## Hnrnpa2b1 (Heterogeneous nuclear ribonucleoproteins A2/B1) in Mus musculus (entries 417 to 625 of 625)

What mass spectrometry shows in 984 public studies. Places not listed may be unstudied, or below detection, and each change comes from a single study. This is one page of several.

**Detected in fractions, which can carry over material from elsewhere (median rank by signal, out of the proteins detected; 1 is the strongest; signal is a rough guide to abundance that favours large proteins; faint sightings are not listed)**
small intestinal epithelial cells, membranes  rank 69 of 6400 (1 study)
spinal cord, insoluble fraction  rank 54 of 3800 (1 study)
cytotoxic T cells, culture medium  rank 29 of 1000 (1 study)
cortical cultures, culture medium  rank 48 of 2500 (1 study)
Engelbreth-Holm-Swarm sarcoma, extracellular matrix  rank 40 of 1600 (1 study)
embryonic fibroblasts, culture medium  rank 46 of 2200 (2 studies, 42 to 51)
cancer-associated fibroblasts, culture medium  rank 59 of 3400 (1 study)
liver, decellularized extracellular matrix  rank 13 of 140 (1 study)
bone marrow, cytoplasm  rank 100 of 7300 (1 study)
gonadal white adipocytes, culture medium  rank 100 of 6900 (1 study)
astrocytes, culture medium  rank 74 of 3400 (1 study)
MC38 cells, culture medium  rank 54 of 1800 (1 study)
bone marrow-derived macrophages, phagosomes  rank 63 of 2100 (1 study)
stem cells, chromatin  rank 91 of 4300 (1 study)
brain, RNA-bound proteins (XRNAX)  rank 38 of 670 (1 study)
pancreatic cancer cells, culture medium  rank 79 of 2800 (1 study)
MH-S cells, extracellular vesicles  rank 100 of 4300 (1 study)
RAW264.7 cells, phagosomes  rank 81 of 2800 (1 study)
RAW264.7 cells, extracellular vesicles  rank 49 of 930 (1 study)
brain, ribosomes  rank 36 of 340 (1 study)
8661 pancreatic cancer cells, culture medium  rank 100 of 2600 (1 study)
embryonic stem cells, cytosol  rank 120 of 3300 (1 study)
brain endothelial cells, culture medium  rank 95 of 2000 (1 study)
primary neurons, culture medium  rank 46 of 470 (1 study)
forebrain excitatory neurons, nucleus  rank 100 of 2100 (1 study)
pancreatic islets, culture medium  rank 24 of 110 (1 study)
GT1-7 cells, mitochondria  rank 130 of 3400 (1 study)
retina photoreceptor segments, photoreceptor segments  rank 130 of 3000 (1 study)
lung, soluble fraction  rank 110 of 1900 (1 study)
primary hepatocytes, culture medium  rank 130 of 2900 (1 study)
RAW264.7 cells, culture medium  rank 68 of 680 (1 study)
splenic dendritic cells, intracellular compartment  rank 100 of 1500 (1 study)
pancreas, extracellular matrix-enriched fraction  rank 95 of 1200 (1 study)
heart, membranes  rank 200 of 4900 (1 study)
small intestinal epithelial cells, cytosol  rank 210 of 4900 (1 study)
Melan-a cells, culture medium  rank 86 of 850 (1 study)
mast cells, secretome  rank 55 of 340 (1 study)
mast cell intracellular traps, secretome  rank 64 of 440 (1 study)
bone marrow-derived macrophages, culture medium  rank 110 of 1200 (1 study)
Tm1 cells, culture medium  rank 95 of 940 (1 study)
spleen macrophages, culture medium  rank 52 of 280 (1 study)
cerebral cortex, synaptoneurosomes  rank 300 of 8600 (1 study)
liver, post-nuclear supernatant  rank 200 of 3800 (1 study)
triceps brachii muscle, soluble fraction  rank 88 of 720 (1 study)
brain, synaptoneurosomes  rank 220 of 4300 (1 study)
lung, insoluble fraction  rank 160 of 2000 (1 study)
splenic dendritic cells, plasma membrane  rank 140 of 1400 (1 study)
E0771 LM2 cells, plasma membrane  rank 220 of 3300 (1 study)
hepatic stellate cells, cytosol  rank 210 of 3100 (1 study)
9091 pancreatic cancer cells, culture medium  rank 200 of 2700 (1 study)
cortical neurons, axons  rank 130 of 1100 (1 study)
frontal cortex, synaptosomes  rank 230 of 3000 (1 study)
brain endothelial cells, extracellular vesicles  rank 300 of 4900 (1 study)
fibroblasts, culture medium  rank 190 of 1900 (2 studies, 28 to 350)
3T3-J2 fibroblasts, culture medium  rank 140 of 1100 (1 study)
C2C12 cells, cytoplasm  rank 370 of 6900 (1 study)
GT1-7 cells, light organelle pellet  rank 270 of 3500 (1 study)
cerebellar neurons, axons  rank 160 of 1100 (1 study)
prostate dorsolateral lobe, extracellular matrix  rank 160 of 1200 (1 study)
T-cell blasts, exosomes  rank 260 of 3100 (1 study)
hippocampus, senile plaques  rank 76 of 250 (1 study)
mesothelial cells, cytosol  rank 310 of 4200 (1 study)
hippocampus, soluble fraction  rank 180 of 1500 (1 study)
hippocampus, plaque penumbra 2  rank 100 of 440 (1 study)
tail tendon, soluble fraction  rank 250 of 2600 (1 study)
B16-F10 cells, protein aggregates  rank 180 of 1400 (1 study)
brown adipocytes, mitochondria  rank 280 of 3200 (1 study)
dermal fibroblasts, culture medium  rank 110 of 510 (3 studies, 110 to 140)
brown adipose tissue, mitochondria  rank 340 of 4300 (1 study)
primary hepatocytes, insoluble fraction  rank 240 of 2200 (1 study)
Matrigel, extracellular matrix  rank 110 of 460 (1 study)
hippocampus, plaque penumbra 1  rank 99 of 360 (1 study)
T cells, extracellular vesicles  rank 140 of 620 (1 study)
B16-F10 cells, extracellular vesicles  rank 210 of 1300 (1 study)
liver, membranes  rank 340 of 3500 (1 study)
brain, peptide fraction (molecular weight cut-off filtrate)  rank 150 of 630 (1 study)
heart left ventricle, soluble fraction  rank 380 of 3800 (1 study)
striatum, synaptic membranes  rank 340 of 3000 (1 study)
SCLC cells, extracellular vesicles  rank 310 of 2300 (1 study)
cerebellum, synaptic membranes  rank 360 of 3000 (1 study)
cerebral cortex, cytosol  rank 600 of 8200 (1 study)
brain, amyloid plaques  rank 160 of 610 (1 study)
Neuro-2a cells, soluble fraction  rank 240 of 1300 (1 study)
skeletal muscle, insoluble fraction  rank 290 of 1800 (1 study)
pancreatic cancer cell lines, culture medium  rank 170 of 650 (1 study)
gastrocnemius muscle, soluble fraction  rank 470 of 4300 (1 study)
testis, 80S ribosomes  rank 280 of 1400 (1 study)
cerebral cortex, synaptic fraction  rank 310 of 1700 (1 study)
liver, cytoplasm  rank 630 of 6600 (1 study)
bone marrow-derived macrophages, extracellular vesicles  rank 220 of 830 (1 study)
hippocampus, P2 membrane fraction  rank 450 of 2900 (1 study)
inferior colliculus, synaptosome-enriched P2 fraction  rank 580 of 4700 (1 study)
hippocampus, cytosol  rank 760 of 7800 (1 study)
intestinal organoids, mitochondria  rank 450 of 2700 (1 study)
embryonic stem cells, mitotic chromosomes  rank 490 of 3100 (1 study)
liver, extracellular vesicles  rank 330 of 1400 (1 study)
reprogrammed hepatocytes, culture medium  rank 370 of 1700 (1 study)
skeletal muscle, soluble fraction  rank 520 of 3100 (1 study)
heart, mitochondria  rank 410 of 1900 (4 studies, 240 to 670)
T-cell blasts, T-cell immunological synaptosomes  rank 560 of 3300 (1 study)
cortical neurons, membranes  rank 450 of 2100 (1 study)
skeletal muscle, myofibrillar fraction  rank 320 of 1100 (1 study)
cerebral cortex, synaptosomes  rank 920 of 8100 (1 study)
kidney, extracted fraction  rank 500 of 2300 (1 study)
skeletal muscle, cytosol  rank 400 of 1500 (1 study)
heart, decellularized extracellular matrix  rank 570 of 2600 (1 study)
liver, mitochondria  rank 580 of 2000 (1 study)
prefrontal cortex, synaptic membranes  rank 750 of 3100 (1 study)
brain and spinal cord, myelin  rank 910 of 4400 (1 study)
hippocampus, synaptic membranes  rank 760 of 2900 (1 study)
hippocampus, synaptosomes  rank 810 of 3100 (3 studies, 410 to 1200)
striatum, synaptosomes  rank 1300 of 7800 (1 study)
embryonic fibroblasts, membranes  rank 910 of 3700 (1 study)
brain, extracellular vesicles  rank 920 of 3700 (1 study)

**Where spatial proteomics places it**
nucleus  liver

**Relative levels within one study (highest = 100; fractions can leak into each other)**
blastocyst 100, morula 49, 8-cell embryo 22, 4-cell embryo 17, down to metaphase II oocytes 11
spleen 100, cerebellum 76, telencephalon 57, kidney 55, down to skeletal muscle 38
intestinal crypt (Paneth cell-enriched) 100, intestinal villus 50, intestinal smooth muscle 49
spleen 100, thymus 76, lung 30, kidney 2
blastocyst 100, morula 67, 8-cell embryo 47, 4-cell embryo 34, down to MII oocytes 26
liver nucleus 100, brain nucleus 81, liver pericentric heterochromatin 31, brain pericentric heterochromatin 20
microglia 100, cultured microglia 24, BV-2 cells 13
liver 100, kidney 83, bone marrow 77, large intestine 76, down to skeletal muscle 30
dorsal root ganglion 100, paw skin 87, dorsal spinal cord 79, sciatic nerve 42
fractions of neural stem cells: nucleus 100, whole 25, cytosol 20
fractions of 4T1 cells: blebbisomes 100, large extracellular vesicles 96, 2800 g pellet 64, small extracellular vesicles 60, down to motile vesicles 16

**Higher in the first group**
low-quality vs standard-quality feeder layer, medium at 6 h, in conditioned medium of lethally irradiated mouse 3T3-J2 fibroblast feeder cells: 1.6× (n=3)
trametinib plus nintedanib (7 days) vs untreated, in secreted proteins in concentrated culture supernatant of mouse 9091 pancreatic cancer cells: 1.8× (n=3)
obese vs lean mice, ultracentrifugation-isolated AdEVs, in adipocyte-derived extracellular vesicles from epididymal white adipose tissue of male C57BL/6J mice, isolated by ultracentrifugation: 3.7× (n=4)
blastocyst vs full-grown oocyte, in blastocysts from C57BL/6J female x PWK/PhJ male mice, cultured in vitro from 8-cell embryos vs full-grown oocytes of C57BL/6J female mice: 5.8× (n=2)
96 h vs 0 h, in mouse embryonic stem cell-derived gastruloids: 2× (n=3)
120 h vs 0 h, in mouse embryonic stem cell-derived gastruloids: 1.8× (n=3)
chronic restraint stress vs no stress, both on control diet, in hippocampus of adult male C57BL/6 mice: 2× (n=8)
unilateral ureteral obstruction vs sham operation, in kidney of adult mice: 1.6× (n=5)
DEN-induced tumor vs nontumor tissue of DEN-treated mice, in mitochondria isolated from liver of adult C3H/HeJ mice: 2× (n=9)
IgE and IL-33 vs untreated, in cultured primary mouse mast cells: 1.5× (n=4)
IL-4 and IL-33 vs untreated, in cultured primary mouse mast cells: 1.7× (n=4)
IgE, IL-4 and IL-33 vs untreated, in cultured primary mouse mast cells: 1.7× (n=4)
osmotic stress (sucrose 450 mosm/L, 24 h) vs control medium, both Bpgm knockdown, in mouse embryonic fibroblast (MEF) cells: 1.7× (n=5)
4F mini-oocytes (day 21) vs in vivo fully grown oocytes, in oocyte-like cells (mini-oocytes) induced in culture from mouse embryonic stem cells vs fully grown oocytes collected from ovaries of mice: 2.8× (n=3)
8F mini-oocytes (day 21) vs in vivo fully grown oocytes, in oocyte-like cells (mini-oocytes) induced in culture from mouse embryonic stem cells vs fully grown oocytes collected from ovaries of mice: 2.2× (n=3)
morula vs 8-cell embryo, in mouse oocytes and pre-implantation embryos, zona pellucida removed: 2.1× (n=2)
Maea conditional knockout (Vav1-Cre) vs wild type, in sorted blood reticulocytes of mice: 1.6× (n=2)
Pkp2 conditional knockout vs control, in right ventricle of mice: 1.8× (n=5)
p300/CBP double knockout (day 5) vs wild type, in tibialis anterior skeletal muscle of adult mice: 1.3× (n=3)
proximal tubule megalin deletion vs Cre-negative control, before cardiac arrest and CPR, in 24 h urine collections from adult LRP2(fl/fl);apoE-Cre mice: 3.3× (n=2)

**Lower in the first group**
amyloid plaques of APPPS1-21 mice vs regions of non-transgenic littermates, in laser-microdissected brain tissue regions of mice: 1.5× (n=6)
CD3/CD28 activation for 48 h vs non-stimulated, empty vector, in primary CD4+ T cells from mice transduced with an empty vector: 1.5× (n=4)
wild-type C. rodentium-attached cells (6 dpi) vs uninfected, in EpCAM+ colonic epithelial cells sorted from distal colon of C57BL/6 mice: 1.7× (n=3)
CRM12 C. rodentium-attached cells (6 dpi) vs uninfected, in EpCAM+ colonic epithelial cells sorted from distal colon of C57BL/6 mice: 2× (n=3)
C. rodentium-attached vs non-attached cells, CRM12 infection at 6 dpi, in EpCAM+ colonic epithelial cells sorted from distal colon of C57BL/6 mice: 1.4× (n=3)
Ssbp1 knockout vs control, in ultrapure mitochondria isolated from hearts of 17-week-old mice: 2.4× (n=5)
RNF185 shRNA knockdown vs empty pLKO vector control, in mouse prostate cancer MPC3 cells: 1.6× (n=3)
postnatal day 5 vs day 2, in oocytes isolated from mouse ovaries: 1.9× (n=6)
postnatal day 15 vs day 10, in oocytes isolated from mouse ovaries: 2.6× (n=6)
24 h 2D culture of primary hepatocytes vs whole liver, in primary hepatocytes isolated from liver of adult male C57BL/6NTac mice and 2D-cultured vs liver of adult male C57BL/6NTac mice: 1.5× (n=8)
DMXAA (4 h) vs DMSO, in serum-free conditioned medium of mouse RAW264.7 macrophage cells: 1.6× (n=3)
high-fat diet in low responders vs control diet, in visceral white adipose tissue of adult male C57BL/6 mice: 1.5× (n=6)

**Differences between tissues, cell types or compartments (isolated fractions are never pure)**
MoVes vs small EVs, in extracellular vesicles from mouse 4T1 breast cancer cells: 3.2× lower (n=3)
MoVes vs large EVs, in extracellular vesicles from mouse 4T1 breast cancer cells: 6.6× lower (n=3)
brain capillary fraction vs whole brain lysate, in Mus musculus: 1.9× lower (n=4)
isolated brain endothelial cells vs full brain tissue, in Mus musculus: 2.8× higher (n=4)
cerebellum vs hippocampus, males, in Mus musculus synaptic membranes: 2.1× higher (n=4)
dentate gyrus granule cells vs CA pyramidal cells, in Mus musculus: 1.9× higher (n=2)
nuclear extract vs cytosolic fraction, in fractions of E14 mouse embryonic stem cells: 6.2× higher (n=2)
crypt region (Paneth cell-enriched) vs villi, in laser-capture microdissected regions of mouse small intestine: 2× higher (n=3)
crypt region (Paneth cell-enriched) vs smooth muscle, in laser-capture microdissected regions of mouse small intestine: 2.1× higher (n=3)
kidney vs liver, in Mus musculus ribosomes: quantified only in Liver (n=4)
lung vs kidney, in Mus musculus: 15× higher (n=3)
lung vs liver, in Mus musculus membranes: 3.5× higher (n=3)
lung vs liver, ZT7, in Mus musculus nuclear extract: 2.6× lower (n=3)
nucleus vs whole cell input, in mouse neural stem cells: 4× higher (n=4)
nucleus vs cytosol, in mouse neural stem cells: 4.9× higher (n=4)
sorted mast cells vs total peritoneal exudate cells, in Mus musculus: 2.1× lower (n=6)
outer nuclear layer vs photoreceptor segments, in control mice, in Mus musculus: 8.1× higher (n=6)
TIS vs parental cell lysate, in Mus musculus T-cell blasts: 11× lower (n=3)
exosomes vs parental cell lysate, in Mus musculus T-cell blasts: 2.8× lower (n=3)
TIS vs parental cell lysate, in Mus musculus T-cell blasts: 3.8× lower (n=3)
exosomes vs parental cell lysate, in Mus musculus T-cell blasts: 4.3× lower (n=3)
telencephalon vs cerebellum, in Mus musculus: 1.4× lower (n=4)

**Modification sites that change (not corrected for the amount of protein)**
S102 phosphorylation (O88569): TNF vs untreated, both insulin-stimulated, in mouse 3T3-L1 adipocytes differentiated in culture: 2.2× higher (n=4)
S102 phosphorylation (O88569): TNF vs untreated, both unstimulated, in mouse 3T3-L1 adipocytes differentiated in culture: 2.7× higher (n=4)
S102 phosphorylation (O88569): EPO vs untreated, wild-type JAK2, in mouse Ba/F3 pro-B cells expressing JAK2: 3.7× higher (n=4)
S102 phosphorylation (O88569): high KCl (56 mM, 5 min) vs low KCl (5.6 mM, 5 min), in cultured hippocampal neurons from mouse embryos (DIV21): 3.6× higher (n=4)
S102 phosphorylation (O88569): 450 mOsm/l medium vs 350 mOsm/l control, both at 37 °C, in quiescent primary lung fibroblasts from mice, grown to confluence in culture: 1.4× lower (n=2)
S102 phosphorylation (O88569): 32 °C vs 37 °C, both in 350 mOsm/l medium, in quiescent primary lung fibroblasts from mice, grown to confluence in culture: 2× lower (n=2)
S149 phosphorylation (O88569): quizartinib (24 h) vs untreated, in mouse Ba/F3 cells expressing FLT3-ITD with the insertion in the juxtamembrane domain: 2.7× higher (n=4)
S149 phosphorylation (O88569): 32 °C vs 37 °C, both in 350 mOsm/l medium, in quiescent primary lung fibroblasts from mice, grown to confluence in culture: 4.8× lower (n=2)
S189 phosphorylation (O88569): high KCl (56 mM, 5 min) vs low KCl (5.6 mM, 5 min), in cultured hippocampal neurons from mouse embryos (DIV21): 2.8× higher (n=4)
S189 phosphorylation (O88569): pilocarpine-induced status epilepticus vs mock treatment, both 4 h after, diazepam given to both, in hippocampus of adult male C57BL/6N mice: 2× higher (n=4)
S212 phosphorylation (O88569): antimycin A vs untreated, both unstimulated, in mouse 3T3-L1 adipocytes differentiated in culture: 1.6× higher (n=4)
S212 phosphorylation (O88569): EPO vs untreated, wild-type JAK2, in mouse Ba/F3 pro-B cells expressing JAK2: 2.4× higher (n=4)
S212 phosphorylation (O88569): ruxolitinib and EPO vs EPO alone, wild-type JAK2, in mouse Ba/F3 pro-B cells expressing JAK2: 2.2× lower (n=4)
S212 phosphorylation (O88569): high KCl (56 mM, 5 min) vs low KCl (5.6 mM, 5 min), in cultured hippocampal neurons from mouse embryos (DIV21): 1.6× higher (n=4)
S212 phosphorylation (O88569): 32 °C vs 37 °C, both in 350 mOsm/l medium, in quiescent primary lung fibroblasts from mice, grown to confluence in culture: 3.3× lower (n=2)
S231 phosphorylation (O88569): EPO vs untreated, wild-type JAK2, in mouse Ba/F3 pro-B cells expressing JAK2: 2.3× lower (n=4)
S236 phosphorylation (O88569): JAK2 V617F vs wild-type JAK2, both untreated, in mouse Ba/F3 pro-B cells expressing JAK2: 3.4× lower (n=4)
S236 phosphorylation (O88569): pilocarpine-induced status epilepticus vs mock treatment, both 4 h after, diazepam given to both, in hippocampus of adult male C57BL/6N mice: 1.4× higher (n=4)
S259 phosphorylation (O88569): JAK2 V617F vs wild-type JAK2, both untreated, in mouse Ba/F3 pro-B cells expressing JAK2: 2.3× higher (n=4)
S259 phosphorylation (O88569): etoposide (0.5 µM, 4 h) vs untreated, in mouse embryonic stem cells grown in SILAC medium: 1.9× lower (n=2)
S29 phosphorylation (O88569): 32 °C vs 37 °C, both in 350 mOsm/l medium, in quiescent primary lung fibroblasts from mice, grown to confluence in culture: 1.8× lower (n=2)
S324 phosphorylation (O88569): antimycin A vs untreated, both insulin-stimulated, in mouse 3T3-L1 adipocytes differentiated in culture: 3.2× higher (n=4)
S324 phosphorylation (O88569): antimycin A vs untreated, both unstimulated, in mouse 3T3-L1 adipocytes differentiated in culture: 3.5× higher (n=4)
S341 phosphorylation (P22626): 4OHT induction of cRAF-ErT2 (2 h) vs non-induced, both with DMSO, in Erk1-knockout, Erk2-null mouse embryonic stem cells expressing analogue-sensitive Erk2 Q103A and inducible cRAF-ErT2: 1.9× higher (n=3)
S341 phosphorylation (P22626): 1-NM-PP1 vs DMSO pretreatment, both with 4OHT induction, in Erk1-knockout, Erk2-null mouse embryonic stem cells expressing analogue-sensitive Erk2 Q103A and inducible cRAF-ErT2: 1.6× lower (n=3)
S344 phosphorylation (O88569): JAK2 V617F vs wild-type JAK2, both untreated, in mouse Ba/F3 pro-B cells expressing JAK2: 3.7× higher (n=4)
S344 phosphorylation (O88569): EPO vs untreated, wild-type JAK2, in mouse Ba/F3 pro-B cells expressing JAK2: 1.8× higher (n=4)
S344 phosphorylation (O88569): ruxolitinib and EPO vs EPO alone, wild-type JAK2, in mouse Ba/F3 pro-B cells expressing JAK2: 1.9× higher (n=4)
T145 phosphorylation (O88569): Ybx1 shRNA knockdown vs non-targeting shRNA, in mouse Ba/F3 pro-B cells expressing JAK2 V617F: 1.8× higher (n=4)